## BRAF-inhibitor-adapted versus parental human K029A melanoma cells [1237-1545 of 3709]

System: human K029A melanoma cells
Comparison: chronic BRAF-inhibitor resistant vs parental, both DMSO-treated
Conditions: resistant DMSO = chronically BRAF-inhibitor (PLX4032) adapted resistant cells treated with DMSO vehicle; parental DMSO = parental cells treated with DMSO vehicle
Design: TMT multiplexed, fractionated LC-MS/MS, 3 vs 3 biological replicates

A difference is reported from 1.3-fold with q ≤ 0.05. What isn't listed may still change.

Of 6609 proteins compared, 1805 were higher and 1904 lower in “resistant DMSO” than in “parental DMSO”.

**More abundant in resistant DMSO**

| gene | accession | name | factor | consistent replicates |
| --- | --- | --- | --- | --- |
| A0A1W2PRB8 | A0A1W2PRB8 | Cofactor required for Sp1 transcriptional activation subunit 6 | 2-fold | 3/3 |
| C1QBP | Q07021 | Complement component 1 Q subcomponent-binding protein, mitochondrial | 2-fold | 3/3 |
| SMARCD1 | Q96GM5 | SWI/SNF-related matrix-associated actin-dependent regulator of chromatin subfamily D member 1 | 2-fold | 3/3 |
| NFIX | Q14938 | Nuclear factor 1 X-type | 2-fold | 3/3 |
| RAB3B | P20337 | Ras-related protein Rab-3B | 2-fold | 3/3 |
| NUB1 | H3BM74 | NEDD8 ultimate buster 1 | 2-fold | 3/3 |
| TUT1 | F5H0R1 | Speckle targeted PIP5K1A-regulated poly(A) polymerase | 2-fold | 3/3 |
| SNTB2 | Q13425 | Beta-2-syntrophin | 2-fold | 3/3 |
| NFKB1 | P19838 | Nuclear factor NF-kappa-B p105 subunit | 2-fold | 3/3 |
| HMGA1 | P17096 | High mobility group protein HMG-I/HMG-Y | 2-fold | 3/3 |
| OGFOD1 | Q8N543 | Prolyl 3-hydroxylase OGFOD1 | 2-fold | 3/3 |
| PUS3 | Q9BZE2 | tRNA pseudouridine(38/39) synthase | 2-fold | 3/3 |
| SERINC1 | Q9NRX5 | Serine incorporator 1 | 2-fold | 3/3 |
| IMPDH1 | P20839 | Inosine-5'-monophosphate dehydrogenase 1 | 2-fold | 3/3 |
| NOS1AP | O75052 | Carboxyl-terminal PDZ ligand of neuronal nitric oxide synthase protein | 2-fold | 3/3 |
| GNPNAT1 | Q96EK6 | Glucosamine 6-phosphate N-acetyltransferase | 2-fold | 3/3 |
| RABGGTB | P53611 | Geranylgeranyl transferase type-2 subunit beta | 2-fold | 3/3 |
| P4HA2 | O15460 | Prolyl 4-hydroxylase subunit alpha-2 | 2-fold | 3/3 |
| DUS2 | Q9NX74 | tRNA-dihydrouridine(20) synthase [NAD(P)+]-like | 2-fold | 3/3 |
| IGFBP5 | P24593 | Insulin-like growth factor-binding protein 5 | 2-fold | 3/3 |
| ACADVL | P49748 | Very long-chain specific acyl-CoA dehydrogenase, mitochondrial | 2-fold | 3/3 |
| CTBP1 | Q13363 | C-terminal-binding protein 1 | 2-fold | 3/3 |
| GLG1 | Q92896 | Golgi apparatus protein 1 | 2-fold | 3/3 |
| F8A1 | P23610 | 40-kDa huntingtin-associated protein | 2-fold | 3/3 |
| PLSCR3 | Q9NRY6 | Phospholipid scramblase 3 | 2-fold | 3/3 |
| CAPN2 | P17655 | Calpain-2 catalytic subunit | 2-fold | 3/3 |
| EXOSC8 | Q96B26 | Exosome complex component RRP43 | 2-fold | 3/3 |
| ZNF507 | B9EGE7 | ZNF507 protein | 2-fold | 3/3 |
| DYNC2H1 | Q8NCM8 | Cytoplasmic dynein 2 heavy chain 1 | 2-fold | 3/3 |
| TTI1 | O43156 | TELO2-interacting protein 1 homolog | 2-fold | 3/3 |
| CASP3 | P42574 | Caspase-3 | 2-fold | 3/3 |
| LMTK2 | Q8IWU2 | Serine/threonine-protein kinase LMTK2 | 2-fold | 3/3 |
| SCML2 | Q9UQR0 | Sex comb on midleg-like protein 2 | 2-fold | 3/3 |
| TSEN15 | A0A2R8Y6A4 | tRNA-splicing endonuclease subunit Sen15 | 2-fold | 3/3 |
| RECQL5 | O94762 | ATP-dependent DNA helicase Q5 | 2-fold | 3/3 |
| PAPSS1 | O43252 | Bifunctional 3'-phosphoadenosine 5'-phosphosulfate synthase 1 | 2-fold | 3/3 |
| APLP2 | Q06481 | Amyloid beta precursor like protein 2 | 2-fold | 3/3 |
| SMARCAD1 | Q9H4L7 | SWI/SNF-related matrix-associated actin-dependent regulator of chromatin subfamily A containing DEAD/H box 1 | 2-fold | 3/3 |
| IGF2BP1 | Q9NZI8 | Insulin-like growth factor 2 mRNA-binding protein 1 | 2-fold | 3/3 |
| FBXW9 | Q5XUX1 | F-box/WD repeat-containing protein 9 | 2-fold | 3/3 |
| DPAGT1 | Q9H3H5 | UDP-N-acetylglucosamine--dolichyl-phosphate N-acetylglucosaminephosphotransferase | 2-fold | 3/3 |
| GSPT1 | P15170 | Eukaryotic peptide chain release factor GTP-binding subunit ERF3A | 2-fold | 3/3 |
| FEM1A | Q9BSK4 | Protein fem-1 homolog A | 2-fold | 3/3 |
| VPS26C | O14972 | Vacuolar protein sorting-associated protein 26C | 2-fold | 3/3 |
| PURA | Q00577 | Transcriptional activator protein Pur-alpha | 2-fold | 3/3 |
| CCNH | A0A2R8YEM2 | Cyclin-H | 2-fold | 3/3 |
| VPS37B | Q9H9H4 | Vacuolar protein sorting-associated protein 37B | 2-fold | 3/3 |
| EHD1 | A0A024R571 | EH domain-containing protein 1 | 2-fold | 3/3 |
| ELL | P55199 | RNA polymerase II elongation factor ELL | 2-fold | 3/3 |
| SIK3 | H0Y4E8 | Serine/threonine-protein kinase SIK3 | 2-fold | 3/3 |
| RNF10 | Q8N5U6 | E3 ubiquitin-protein ligase RNF10 | 2-fold | 3/3 |
| PAPOLA | P51003 | Poly(A) polymerase alpha | 2-fold | 3/3 |
| SLC12A2 | P55011 | Solute carrier family 12 member 2 | 2-fold | 3/3 |
| EFHD2 | Q96C19 | EF-hand domain-containing protein D2 | 2-fold | 3/3 |
| TFB2M | Q9H5Q4 | Dimethyladenosine transferase 2, mitochondrial | 2-fold | 3/3 |
| CIAPIN1 | Q6FI81 | Anamorsin | 1.9-fold | 3/3 |
| SRCAP | Q6ZRS2 | Helicase SRCAP | 1.9-fold | 3/3 |
| TSEN54 | Q7Z6J9 | tRNA-splicing endonuclease subunit Sen54 | 1.9-fold | 3/3 |
| HAPSTR1 | Q14CZ0 | HUWE1-associated protein modifying stress responses 1 | 1.9-fold | 3/3 |
| POLD4 | Q9HCU8 | DNA polymerase delta subunit 4 | 1.9-fold | 3/3 |
| MFAP3 | P55082 | Microfibril-associated glycoprotein 3 | 1.9-fold | 3/3 |
| TOR1A | O14656 | Torsin-1A | 1.9-fold | 3/3 |
| CDC37 | Q16543 | Hsp90 co-chaperone Cdc37 | 1.9-fold | 3/3 |
| PROCR | Q9UNN8 | Endothelial protein C receptor | 1.9-fold | 3/3 |
| RAPGEF2 | A0A2R8YGD3 | Rap guanine nucleotide exchange factor 2 | 1.9-fold | 3/3 |
| ARL2BP | Q9Y2Y0 | ADP-ribosylation factor-like protein 2-binding protein | 1.9-fold | 3/3 |
| CSRP1 | P21291 | Cysteine and glycine-rich protein 1 | 1.9-fold | 3/3 |
| S100A10 | P60903 | Protein S100-A10 | 1.9-fold | 3/3 |
| COPG2 | Q9UBF2 | Coatomer subunit gamma-2 | 1.9-fold | 3/3 |
| PDAP1 | Q13442 | 28 kDa heat- and acid-stable phosphoprotein | 1.9-fold | 3/3 |
| SPDL1 | Q96EA4 | Protein Spindly | 1.9-fold | 3/3 |
| RNASEH2A | O75792 | Ribonuclease H2 subunit A | 1.9-fold | 3/3 |
| PYGM | P11217 | Glycogen phosphorylase, muscle form | 1.9-fold | 3/3 |
| ACTN4 | O43707 | Alpha-actinin-4 | 1.9-fold | 3/3 |
| STK3 | Q13188 | Serine/threonine-protein kinase 3 | 1.9-fold | 3/3 |
| FBXL6 | Q8N531 | F-box/LRR-repeat protein 6 | 1.9-fold | 3/3 |
| POGLUT2 | Q6UW63 | Protein O-glucosyltransferase 2 | 1.9-fold | 3/3 |
| DNLZ | Q5SXM8 | DNL-type zinc finger protein | 1.9-fold | 3/3 |
| METAP2 | P50579 | Methionine aminopeptidase 2 | 1.9-fold | 3/3 |
| MEPCE | Q7L2J0 | 7SK snRNA methylphosphate capping enzyme | 1.9-fold | 3/3 |
| NAA10 | P41227 | N-alpha-acetyltransferase 10 | 1.9-fold | 3/3 |
| TTC39C | Q8N584 | Tetratricopeptide repeat protein 39C | 1.9-fold | 3/3 |
| TEP1 | Q99973 | Telomerase protein component 1 | 1.9-fold | 3/3 |
| NUDCD1 | Q96RS6 | NudC domain-containing protein 1 | 1.9-fold | 3/3 |
| RBM12B | Q8IXT5 | RNA-binding protein 12B | 1.9-fold | 3/3 |
| ANTKMT | Q9BQD7 | Adenine nucleotide translocase lysine N-methyltransferase | 1.9-fold | 3/3 |
| AP1S1 | H7C1E4 | AP complex subunit sigma | 1.9-fold | 3/3 |
| WARS1 | P23381 | Tryptophan--tRNA ligase, cytoplasmic | 1.9-fold | 3/3 |
| ZPR1 | O75312 | Zinc finger protein ZPR1 | 1.9-fold | 3/3 |
| HIF1AN | Q9NWT6 | Hypoxia-inducible factor 1-alpha inhibitor | 1.9-fold | 3/3 |
| COX6B1 | P14854 | Cytochrome c oxidase subunit 6B1 | 1.9-fold | 3/3 |
| RRN3 | Q9NYV6 | RNA polymerase I-specific transcription initiation factor RRN3 | 1.9-fold | 3/3 |
| CDC123 | O75794 | Translation initiation factor eIF2 assembly protein | 1.9-fold | 3/3 |
| SAP30 | O75446 | Histone deacetylase complex subunit SAP30 | 1.9-fold | 3/3 |
| HAUS6 | Q7Z4H7 | HAUS augmin-like complex subunit 6 | 1.9-fold | 3/3 |
| DHX38 | Q92620 | Pre-mRNA-splicing factor ATP-dependent RNA helicase PRP16 | 1.9-fold | 3/3 |
| RNF214 | Q8ND24 | RING finger protein 214 | 1.9-fold | 3/3 |
| PARP4 | Q9UKK3 | Protein mono-ADP-ribosyltransferase PARP4 | 1.9-fold | 3/3 |
| GPC1 | P35052 | Glypican-1 | 1.9-fold | 3/3 |
| MED26 | O95402 | Mediator of RNA polymerase II transcription subunit 26 | 1.9-fold | 3/3 |
| ARRB2 | P32121 | Beta-arrestin-2 | 1.9-fold | 3/3 |
| KLHL13 | Q9P2N7 | Kelch-like protein 13 | 1.9-fold | 3/3 |
| CNTLN | Q9NXG0 | Centlein | 1.9-fold | 3/3 |
| WDR73 | Q6P4I2 | Integrator complex assembly factor WDR73 | 1.9-fold | 3/3 |
| SNX7 | Q9UNH6 | Sorting nexin-7 | 1.9-fold | 3/3 |
| IFIT5 | Q13325 | Interferon-induced protein with tetratricopeptide repeats 5 | 1.9-fold | 3/3 |
| VANGL1 | Q8TAA9 | Vang-like protein 1 | 1.9-fold | 3/3 |
| TACC2 | E9PBC6 | Transforming acidic coiled-coil-containing protein 2 | 1.9-fold | 3/3 |
| CTSC | P53634 | Dipeptidyl peptidase 1 | 1.9-fold | 3/3 |
| WDR70 | Q9NW82 | WD repeat-containing protein 70 | 1.9-fold | 3/3 |
| RLIG1 | Q8N999 | RNA ligase 1 | 1.9-fold | 3/3 |
| LIG4 | P49917 | DNA ligase 4 | 1.9-fold | 3/3 |
| BOD1L1 | Q8NFC6 | Biorientation of chromosomes in cell division protein 1-like 1 | 1.9-fold | 3/3 |
| LRP1 | Q07954 | Prolow-density lipoprotein receptor-related protein 1 | 1.9-fold | 3/3 |
| BABAM1 | Q9NWV8 | BRISC and BRCA1-A complex member 1 | 1.9-fold | 3/3 |
| DPH1 | Q9BZG8 | 2-(3-amino-3-carboxypropyl)histidine synthase subunit 1 | 1.9-fold | 3/3 |
| CD58 | P19256 | Lymphocyte function-associated antigen 3 | 1.9-fold | 3/3 |
| GAS7 | O60861 | Growth arrest-specific protein 7 | 1.9-fold | 3/3 |
| AACS | Q86V21 | Acetoacetyl-CoA synthetase | 1.9-fold | 3/3 |
| PPP1R18 | Q6NYC8 | Phostensin | 1.9-fold | 3/3 |
| CBX5 | P45973 | Chromobox protein homolog 5 | 1.9-fold | 3/3 |
| IQSEC1 | A0A3B3IRZ4 | IQ motif and SEC7 domain-containing protein 1 | 1.9-fold | 3/3 |
| KARS1 | Q15046 | Lysine--tRNA ligase | 1.9-fold | 3/3 |
| SERPINB2 | P05120 | Plasminogen activator inhibitor 2 | 1.9-fold | 3/3 |
| FRG1 | Q14331 | Protein FRG1 | 1.9-fold | 3/3 |
| CYP20A1 | E9PHG5 | Cytochrome P450 20A1 | 1.9-fold | 3/3 |
| FRMD8 | Q9BZ67 | FERM domain-containing protein 8 | 1.9-fold | 3/3 |
| HAUS4 | Q9H6D7 | HAUS augmin-like complex subunit 4 | 1.9-fold | 3/3 |
| TCF12 | Q99081 | Transcription factor 12 | 1.9-fold | 3/3 |
| EXOSC3 | Q9NQT5 | Exosome complex component RRP40 | 1.9-fold | 3/3 |
| SPINDOC | Q9BUA3 | Spindlin interactor and repressor of chromatin-binding protein | 1.9-fold | 3/3 |
| DAG1 | Q14118 | Dystroglycan 1 | 1.9-fold | 3/3 |
| CASP2 | P42575 | Caspase-2 | 1.9-fold | 3/3 |
| WWTR1 | Q9GZV5 | WW domain-containing transcription regulator protein 1 | 1.9-fold | 3/3 |
| GEMIN4 | P57678 | Gem-associated protein 4 | 1.9-fold | 3/3 |
| RIC8B | B7WPL0 | Synembryn-B | 1.9-fold | 3/3 |
| AKAP11 | Q9UKA4 | A-kinase anchor protein 11 | 1.9-fold | 3/3 |
| ZDHHC20 | Q5W0Z9 | Palmitoyltransferase ZDHHC20 | 1.9-fold | 3/3 |
| TBCEL | Q5QJ74 | Tubulin-specific chaperone cofactor E-like protein | 1.9-fold | 3/3 |
| SEPHS2 | Q99611 | Selenide, water dikinase 2 | 1.9-fold | 3/3 |
| SEC24D | O94855 | Protein transport protein Sec24D | 1.9-fold | 3/3 |
| LASP1 | Q14847 | LIM and SH3 domain protein 1 | 1.9-fold | 3/3 |
| YRDC | Q86U90 | Threonylcarbamoyl-AMP synthase | 1.9-fold | 3/3 |
| TFAP2C | Q92754 | Transcription factor AP-2 gamma | 1.9-fold | 3/3 |
| TSR1 | Q2NL82 | Pre-rRNA-processing protein TSR1 homolog | 1.9-fold | 3/3 |
| MIA2 | Q96PC5 | Melanoma inhibitory activity protein 2 | 1.9-fold | 3/3 |
| REPIN1 | Q9BWE0 | DNA-binding protein REPIN1 | 1.9-fold | 3/3 |
| ALDOC | P09972 | Fructose-bisphosphate aldolase C | 1.8-fold | 3/3 |
| IFT56 | A0AVF1 | Intraflagellar transport protein 56 | 1.8-fold | 3/3 |
| PURB | Q96QR8 | Transcriptional regulator protein Pur-beta | 1.8-fold | 3/3 |
| C1D | J3KPZ4 | Nuclear nucleic acid-binding protein C1D | 1.8-fold | 3/3 |
| AKAP10 | O43572 | A-kinase anchor protein 10, mitochondrial | 1.8-fold | 3/3 |
| OSBPL10 | Q9BXB5 | Oxysterol-binding protein-related protein 10 | 1.8-fold | 3/3 |
| MOCS2 | O96007 | Molybdopterin synthase catalytic subunit | 1.8-fold | 3/3 |

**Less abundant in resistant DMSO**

| gene | accession | protein | factor | consistent replicates |
| --- | --- | --- | --- | --- |
| WASHC2A | Q641Q2 | WASH complex subunit 2A | 2.3-fold | 3/3 |
| STK25 | O00506 | Serine/threonine-protein kinase 25 | 2.3-fold | 3/3 |
| CXADR | P78310 | Coxsackievirus and adenovirus receptor | 2.3-fold | 3/3 |
| SYTL4 | Q96C24 | Synaptotagmin-like protein 4 | 2.2-fold | 3/3 |
| DMXL2 | Q8TDJ6 | DmX-like protein 2 | 2.2-fold | 3/3 |
| DNAJB11 | Q9UBS4 | DnaJ homolog subfamily B member 11 | 2.2-fold | 3/3 |
| TWSG1 | Q9GZX9 | Twisted gastrulation protein homolog 1 | 2.2-fold | 3/3 |
| ALS2 | Q96Q42 | Alsin | 2.2-fold | 3/3 |
| PRKRA | O75569 | Interferon-inducible double-stranded RNA-dependent protein kinase activator A | 2.2-fold | 3/3 |
| MYO1B | O43795 | Unconventional myosin-Ib | 2.2-fold | 3/3 |
| MAP2K6 | P52564 | Dual specificity mitogen-activated protein kinase kinase 6 | 2.2-fold | 3/3 |
| SELENON | Q9NZV5 | Selenoprotein N | 2.2-fold | 3/3 |
| TIGAR | Q9NQ88 | Fructose-2,6-bisphosphatase TIGAR | 2.2-fold | 3/3 |
| TACO1 | Q9BSH4 | Translational activator of cytochrome c oxidase 1 | 2.2-fold | 3/3 |
| GNAO1 | P09471 | Guanine nucleotide-binding protein G(o) subunit alpha | 2.2-fold | 3/3 |
| VPS13C | Q709C8 | Intermembrane lipid transfer protein VPS13C | 2.2-fold | 3/3 |
| SOX13 | Q9UN79 | Transcription factor SOX-13 | 2.2-fold | 3/3 |
| DYNC1H1 | Q14204 | Cytoplasmic dynein 1 heavy chain 1 | 2.2-fold | 3/3 |
| GFM2 | Q969S9 | Ribosome-releasing factor 2, mitochondrial | 2.2-fold | 3/3 |
| DOCK7 | Q96N67 | Dedicator of cytokinesis protein 7 | 2.2-fold | 3/3 |
| ATP6V0C | P27449 | V-type proton ATPase 16 kDa proteolipid subunit c | 2.2-fold | 3/3 |
| FXN | Q16595 | Frataxin, mitochondrial | 2.2-fold | 3/3 |
| TAP1 | A0A140T9T7 | Antigen peptide transporter 1 | 2.2-fold | 3/3 |
| TCF25 | Q9BQ70 | Ribosome quality control complex subunit TCF25 | 2.2-fold | 3/3 |
| AKR1A1 | P14550 | Aldo-keto reductase family 1 member A1 | 2.2-fold | 3/3 |
| SCO2 | O43819 | Protein SCO2 homolog, mitochondrial | 2.2-fold | 3/3 |
| GTPBP1 | O00178 | GTP-binding protein 1 | 2.2-fold | 3/3 |
| TRIM21 | P19474 | E3 ubiquitin-protein ligase TRIM21 | 2.2-fold | 3/3 |
| TNKS | O95271 | Poly [ADP-ribose] polymerase tankyrase-1 | 2.2-fold | 3/3 |
| CYP51A1 | Q16850 | Lanosterol 14-alpha demethylase | 2.2-fold | 3/3 |
| MVD | P53602 | Diphosphomevalonate decarboxylase | 2.2-fold | 3/3 |
| DNAJC13 | O75165 | DnaJ homolog subfamily C member 13 | 2.2-fold | 3/3 |
| PHLPP1 | O60346 | PH domain leucine-rich repeat-containing protein phosphatase 1 | 2.2-fold | 3/3 |
| PRXL2B | A0A0A0MT35 | Prostamide/prostaglandin F synthase | 2.2-fold | 3/3 |
| H1-2 | P16403 | Histone H1.2 | 2.2-fold | 3/3 |
| MAGT1 | A0A087WU53 | Magnesium transporter protein 1 | 2.2-fold | 3/3 |
| TBC1D20 | Q96BZ9 | TBC1 domain family member 20 | 2.2-fold | 3/3 |
| B3GLCT | Q6Y288 | Beta-1,3-glucosyltransferase | 2.2-fold | 3/3 |
| GCSH | P23434 | Glycine cleavage system H protein, mitochondrial | 2.2-fold | 3/3 |
| AP1S2 | P56377 | AP-1 complex subunit sigma-2 | 2.2-fold | 3/3 |
| AARS2 | Q5JTZ9 | Alanine--tRNA ligase, mitochondrial | 2.2-fold | 3/3 |
| TRIM25 | Q14258 | E3 ubiquitin/ISG15 ligase TRIM25 | 2.2-fold | 3/3 |
| TOM1L1 | O75674 | TOM1-like protein 1 | 2.2-fold | 3/3 |
| PARD6G | Q9BYG4 | Partitioning defective 6 homolog gamma | 2.2-fold | 3/3 |
| DIP2C | A0A0U1RQW6 | Disco-interacting protein 2 homolog C | 2.2-fold | 3/3 |
| GNS | F6S8M0 | N-acetylglucosamine-6-sulfatase | 2.2-fold | 3/3 |
| EXD2 | Q9NVH0 | Exonuclease 3'-5' domain-containing protein 2 | 2.2-fold | 3/3 |
| RHBDD2 | Q6NTF9 | Rhomboid domain-containing protein 2 | 2.2-fold | 3/3 |
| IRAK4 | Q9NWZ3 | Interleukin-1 receptor-associated kinase 4 | 2.2-fold | 3/3 |
| FBXW5 | Q969U6 | F-box/WD repeat-containing protein 5 | 2.2-fold | 3/3 |
| RAB7A | P51149 | Ras-related protein Rab-7a | 2.2-fold | 3/3 |
| PGM1 | P36871 | Phosphoglucomutase-1 | 2.2-fold | 3/3 |
| LDAH | B5MDU6 | Lipid droplet-associated hydrolase | 2.2-fold | 3/3 |
| HMGCR | P04035 | 3-hydroxy-3-methylglutaryl-coenzyme A reductase | 2.2-fold | 3/3 |
| KIF16B | Q96L93 | Kinesin-like protein KIF16B | 2.2-fold | 3/3 |
| TANC2 | Q9HCD6 | Protein TANC2 | 2.2-fold | 3/3 |
| HEBP2 | Q9Y5Z4 | Heme-binding protein 2 | 2.2-fold | 3/3 |
| SGTB | Q96EQ0 | Small glutamine-rich tetratricopeptide repeat-containing protein beta | 2.2-fold | 3/3 |
| CLCN3 | P51790 | H(+)/Cl(-) exchange transporter 3 | 2.2-fold | 3/3 |
| TAOK3 | Q9H2K8 | Serine/threonine-protein kinase TAO3 | 2.1-fold | 3/3 |
| SH3BP1 | Q9Y3L3 | SH3 domain-binding protein 1 | 2.1-fold | 3/3 |
| KIF1B | O60333 | Kinesin-like protein KIF1B | 2.1-fold | 3/3 |
| NAXE | Q8NCW5 | NAD(P)H-hydrate epimerase | 2.1-fold | 3/3 |
| SLC35F6 | Q8N357 | Solute carrier family 35 member F6 | 2.1-fold | 3/3 |
| PDE8A | O60658 | High affinity cAMP-specific and IBMX-insensitive 3',5'-cyclic phosphodiesterase 8A | 2.1-fold | 3/3 |
| PCK2 | Q16822 | Phosphoenolpyruvate carboxykinase [GTP], mitochondrial | 2.1-fold | 3/3 |
| PEAK1 | Q9H792 | Inactive tyrosine-protein kinase PEAK1 | 2.1-fold | 3/3 |
| RANBP10 | R4GMX8 | Ran-binding protein 10 | 2.1-fold | 3/3 |
| FERMT2 | Q96AC1 | Fermitin family homolog 2 | 2.1-fold | 3/3 |
| SPG11 | Q96JI7 | Spatacsin | 2.1-fold | 3/3 |
| DIAPH2 | C9J6U3 | Protein diaphanous homolog 2 | 2.1-fold | 3/3 |
| MFSD14B | Q5SR56 | Hippocampus abundant transcript-like protein 1 | 2.1-fold | 3/3 |
| BRD1 | O95696 | Bromodomain-containing protein 1 | 2.1-fold | 3/3 |
| PBXIP1 | Q96AQ6 | Pre-B-cell leukemia transcription factor-interacting protein 1 | 2.1-fold | 3/3 |
| BLVRA | P53004 | Biliverdin reductase A | 2.1-fold | 3/3 |
| GLB1 | P16278 | Beta-galactosidase | 2.1-fold | 3/3 |
| CALD1 | Q05682 | Caldesmon | 2.1-fold | 3/3 |
| GPD1L | Q8N335 | Glycerol-3-phosphate dehydrogenase 1-like protein | 2.1-fold | 3/3 |
| GNA13 | Q14344 | Guanine nucleotide-binding protein subunit alpha-13 | 2.1-fold | 3/3 |
| DCXR | Q7Z4W1 | L-xylulose reductase | 2.1-fold | 3/3 |
| TMOD2 | Q9NZR1 | Tropomodulin-2 | 2.1-fold | 3/3 |
| GZF1 | Q9H116 | GDNF-inducible zinc finger protein 1 | 2.1-fold | 3/3 |
| MYEF2 | Q9P2K5 | Myelin expression factor 2 | 2.1-fold | 3/3 |
| DNASE2 | O00115 | Deoxyribonuclease-2-alpha | 2.1-fold | 3/3 |
| NSDHL | Q15738 | Sterol-4-alpha-carboxylate 3-dehydrogenase, decarboxylating | 2.1-fold | 3/3 |
| SPTBN1 | Q01082 | Spectrin beta chain, non-erythrocytic 1 | 2.1-fold | 3/3 |
| CUTA | O60888 | Protein CutA | 2.1-fold | 3/3 |
| ADCY9 | O60503 | Adenylate cyclase type 9 | 2.1-fold | 3/3 |
| VMA12 | Q8N511 | Vacuolar ATPase assembly protein VMA12 | 2.1-fold | 3/3 |
| MFF | Q9GZY8 | Mitochondrial fission factor | 2.1-fold | 3/3 |
| TBC1D22B | Q9NU19 | TBC1 domain family member 22B | 2.1-fold | 3/3 |
| ILRUN | Q9H6K1 | Protein ILRUN | 2.1-fold | 3/3 |
| TRMT2A | F2Z2W7 | tRNA (uracil-5-)-methyltransferase homolog A | 2.1-fold | 3/3 |
| ANKS1A | A0A3B3ISP1 | Ankyrin repeat and SAM domain-containing protein 1A | 2.1-fold | 3/3 |
| LSS | P48449 | Lanosterol synthase | 2.1-fold | 3/3 |
| TAP2 | X5CMH5 | Antigen peptide transporter 2 | 2.1-fold | 3/3 |
| KDM1B | H0Y6H0 | Lysine-specific histone demethylase 1B | 2.1-fold | 3/3 |
| CHST12 | Q9NRB3 | Carbohydrate sulfotransferase 12 | 2.1-fold | 3/3 |
| FLOT1 | O75955 | Flotillin-1 | 2.1-fold | 3/3 |
| TMUB2 | Q71RG4 | Transmembrane and ubiquitin-like domain-containing protein 2 | 2.1-fold | 3/3 |
| TLK1 | Q9UKI8 | Serine/threonine-protein kinase tousled-like 1 | 2.1-fold | 3/3 |
| TRIO | O75962 | Triple functional domain protein | 2.1-fold | 3/3 |
| PLEKHB2 | B7WPA5 | Pleckstrin homology domain-containing family B member 2 | 2.1-fold | 3/3 |
| QPCTL | Q9NXS2 | Glutaminyl-peptide cyclotransferase-like protein | 2.1-fold | 3/3 |
| COMMD9 | Q9P000 | COMM domain-containing protein 9 | 2.1-fold | 3/3 |
| DMXL1 | F5H269 | DmX-like protein 1 | 2.1-fold | 3/3 |
| TMEM237 | Q96Q45 | Transmembrane protein 237 | 2.1-fold | 3/3 |
| NME3 | Q13232 | Nucleoside diphosphate kinase 3 | 2.1-fold | 3/3 |
| LARS2 | Q15031 | Leucine--tRNA ligase, mitochondrial | 2.1-fold | 3/3 |
| ERICH1 | Q86X53 | Glutamate-rich protein 1 | 2.1-fold | 3/3 |
| FAHD1 | Q6P587 | Oxaloacetate tautomerase FAHD1, mitochondrial | 2.1-fold | 3/3 |
| MCOLN1 | Q9GZU1 | Mucolipin-1 | 2.1-fold | 3/3 |
| TAFAZZIN | Q16635 | Tafazzin | 2.1-fold | 3/3 |
| ANXA5 | P08758 | Annexin A5 | 2.1-fold | 3/3 |
| FNBP1L | S4R347 | Formin-binding protein 1-like | 2.1-fold | 3/3 |
| SNTB1 | Q13884 | Beta-1-syntrophin | 2.1-fold | 3/3 |
| HP1BP3 | Q5SSJ5 | Heterochromatin protein 1-binding protein 3 | 2.1-fold | 3/3 |
| MORC3 | Q14149 | MORC family CW-type zinc finger protein 3 | 2.1-fold | 3/3 |
| SBF1 | O95248 | Myotubularin-related protein 5 | 2.1-fold | 3/3 |
| STAT1 | P42224 | Signal transducer and activator of transcription 1-alpha/beta | 2.1-fold | 3/3 |
| CD2AP | Q9Y5K6 | CD2-associated protein | 2.1-fold | 3/3 |
| SPTAN1 | A0A0D9SGF6 | Spectrin alpha chain, non-erythrocytic 1 | 2.1-fold | 3/3 |
| ME2 | P23368 | NAD-dependent malic enzyme, mitochondrial | 2.1-fold | 3/3 |
| RCHY1 | Q96PM5 | RING finger and CHY zinc finger domain-containing protein 1 | 2.1-fold | 3/3 |
| RAB4A | P20338 | Ras-related protein Rab-4A | 2.1-fold | 3/3 |
| NLN | Q9BYT8 | Neurolysin, mitochondrial | 2.1-fold | 3/3 |
| GRAMD1A | M0QZ12 | GRAM domain-containing protein 1A | 2.1-fold | 3/3 |
| CCDC88A | Q3V6T2 | Girdin | 2-fold | 3/3 |
| ANXA6 | P08133 | Annexin A6 | 2-fold | 3/3 |
| ILKAP | Q9H0C8 | Integrin-linked kinase-associated serine/threonine phosphatase 2C | 2-fold | 3/3 |
| CYB5R3 | P00387 | NADH-cytochrome b5 reductase 3 | 2-fold | 3/3 |
| TUB | P50607 | Tubby protein homolog | 2-fold | 3/3 |
| KIF13A | Q9H1H9 | Kinesin-like protein KIF13A | 2-fold | 3/3 |
| INPP4B | E7EQN9 | Type II inositol 3,4-bisphosphate 4-phosphatase | 2-fold | 3/3 |
| KANK1 | Q14678 | KN motif and ankyrin repeat domain-containing protein 1 | 2-fold | 3/3 |
| SMAP | O00193 | Small acidic protein | 2-fold | 3/3 |
| CRYZ | Q08257 | Quinone oxidoreductase | 2-fold | 3/3 |
| TMEM63B | Q5T3F8 | Mechanosensitive cation channel TMEM63B | 2-fold | 3/3 |
| AIFM2 | Q9BRQ8 | Ferroptosis suppressor protein 1 | 2-fold | 3/3 |
| HDAC6 | Q9UBN7 | Protein deacetylase HDAC6 | 2-fold | 3/3 |
| CIT | O14578 | Citron Rho-interacting kinase | 2-fold | 3/3 |
| PTTG1IP | P53801 | Pituitary tumor-transforming gene 1 protein-interacting protein | 2-fold | 3/3 |
| ATP5MK | Q96IX5 | ATP synthase F(0) complex subunit k, mitochondrial | 2-fold | 3/3 |
| MPST | P25325 | 3-mercaptopyruvate sulfurtransferase | 2-fold | 3/3 |
| F11R | Q9Y624 | Junctional adhesion molecule A | 2-fold | 3/3 |
| SCD | O00767 | Stearoyl-CoA desaturase | 2-fold | 3/3 |
| CBR3 | O75828 | Carbonyl reductase [NADPH] 3 | 2-fold | 3/3 |
| UNK | Q9C0B0 | RING finger protein unkempt homolog | 2-fold | 3/3 |
| HSD17B11 | Q8NBQ5 | Estradiol 17-beta-dehydrogenase 11 | 2-fold | 3/3 |
| ARFGEF2 | Q9Y6D5 | Brefeldin A-inhibited guanine nucleotide-exchange protein 2 | 2-fold | 3/3 |
| ARHGEF11 | O15085 | Rho guanine nucleotide exchange factor 11 | 2-fold | 3/3 |
| UGP2 | Q16851 | UTP--glucose-1-phosphate uridylyltransferase | 2-fold | 3/3 |
| CALU | O43852 | Calumenin | 2-fold | 3/3 |
| TRPM7 | Q96QT4 | Transient receptor potential cation channel subfamily M member 7 | 2-fold | 3/3 |
| FLYWCH1 | Q4VC44 | FLYWCH-type zinc finger-containing protein 1 | 2-fold | 3/3 |